## Homo sapiens A0A096LPI6, Uncharacterized protein

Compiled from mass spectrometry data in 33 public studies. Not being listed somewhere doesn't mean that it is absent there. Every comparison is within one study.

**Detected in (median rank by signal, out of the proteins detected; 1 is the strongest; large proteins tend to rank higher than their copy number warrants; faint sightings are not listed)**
* RPMI 8226 cells [#240 of 1600 (1 study)]
* craniopharyngioma [#680 of 5300 (1 study)]
* SEM cells [#1100 of 8100 (1 study)]
* T2 cells [#840 of 4700 (1 study)]
* OMM2.3 cells [#720 of 3300 (1 study)]
* KCNR cells [#1200 of 8700 (1 study)]
* liver microtissues [#490 of 1300 (1 study)]
* HepaRG cells [#650 of 2200 (1 study)]
* MEL202 R625G-DEG cells [#1300 of 7900 (1 study)]
* Mast97 cells [#1400 of 8700 (1 study)]
* MAST109 cells [#1400 of 8700 (1 study)]
* T-ALL cells [#1300 of 7500 (1 study)]
* hTERT-BJ-5ta fibroblasts [#720 of 2300 (1 study)]
* prefrontal cortex [#800 of 1600 (1 study)]
* iPSC-derived astrocytes (Homo sapiens with JC polyomavirus) [#1800 of 7600 (1 study)]
* coronary artery smooth muscle cells [#1300 of 3600 (2 studies, 1100 to 1500)]
* kidney tubular epithelial cells [#2100 of 9200 (1 study)]
* GSC456 glioblastoma stem cells [#2000 of 7000 (1 study)]
* ARPE-19 cells [#2300 of 8300 (1 study)]
* Hs 578T cells [#2000 of 5800 (1 study)]
* lung microvascular endothelial cells [#1900 of 4600 (1 study)]
* K029A cells [#2300 of 6600 (1 study)]
* T24 cells [#2300 of 5700 (1 study)]
* A549-ACE2 cells (Homo sapiens with Severe acute respiratory syndrome coronavirus 2) [#2600 of 6300 (1 study)]
* A549-ACE2 cells [#2600 of 6300 (1 study)]
* osteosarcoma cells [#3100 of 7100 (1 study)]
* osteoblasts [#3400 of 7100 (1 study)]
* giant cell tumor of bone cells [#3400 of 7000 (1 study)]
* bone marrow mesenchymal stem cells [#3800 of 7100 (1 study)]
* LM2 cells [#4700 of 7400 (1 study)]

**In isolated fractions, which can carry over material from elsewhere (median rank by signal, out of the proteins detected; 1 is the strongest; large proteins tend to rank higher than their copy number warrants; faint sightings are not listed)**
* HEK293 cells, nucleoplasm [#390 of 3400 (1 study)]
* fetal cortex cerebroids, cellular CHAPS-soluble fraction [#750 of 2700 (1 study)]

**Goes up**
* H9 human embryonic stem cells differentiating into induced neurons by NGN2 induction; day 4 vs day 0 of neuronal differentiation: 1.6× (n=2)
* H9 human embryonic stem cells differentiating into induced neurons by NGN2 induction; day 6 vs day 0 of neuronal differentiation: 1.5× (n=2)
* H9 human embryonic stem cells differentiating into induced neurons by NGN2 induction; day 8 vs day 0 of neuronal differentiation: 2× (n=2)
* H9 human embryonic stem cells differentiating into induced neurons by NGN2 induction; day 10 vs day 0 of neuronal differentiation: 1.9× (n=2)
* H9 human embryonic stem cells differentiating into induced neurons by NGN2 induction; day 12 vs day 0 of neuronal differentiation: 1.4× (n=2)
* human K029A melanoma cells; chronic BRAF-inhibitor resistant vs parental, both DMSO-treated: 1.6× (n=3)
* human SH-SY5Y neuroblastoma cells; retinoic acid in 10% FBS for 6 days vs undifferentiated: 1.6× (n=3)

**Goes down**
* WHO grade I meningioma tumour tissue from patients; formalin-fixed paraffin-embedded vs fresh frozen preservation: 2.1× (n=8)

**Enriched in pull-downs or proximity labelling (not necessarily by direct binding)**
* neutravidin pull-downs of clicked probe-labeled proteins from human epithelial cancer cells; x-alk-IAA probe with UV vs DMSO vehicle: 5.8× (n=4)

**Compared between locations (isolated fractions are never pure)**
* Homo sapiens iPSC-derived cortical neurons; neurites vs somata, wild-type ZNF804A: 2.1× lower (n=5)
* Homo sapiens; subacromial bursa vs supraspinatus tendon: 1.6× higher (n=7)